**Amyloid beta precursor like protein 1 (APLP1) in Macaca fascicularis [A0A2K5WNP9]**

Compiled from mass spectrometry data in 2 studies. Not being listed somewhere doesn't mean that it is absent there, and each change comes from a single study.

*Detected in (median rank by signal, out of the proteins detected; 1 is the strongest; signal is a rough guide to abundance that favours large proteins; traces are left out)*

  cerebral cortex  #2100 of 5300 (1 study)
  spinal cord  #2800 of 5200 (1 study)

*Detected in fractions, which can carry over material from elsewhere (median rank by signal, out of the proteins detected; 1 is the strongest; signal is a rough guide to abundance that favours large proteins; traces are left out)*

  cerebral cortex, synaptosomes  #1300 of 7900 (1 study)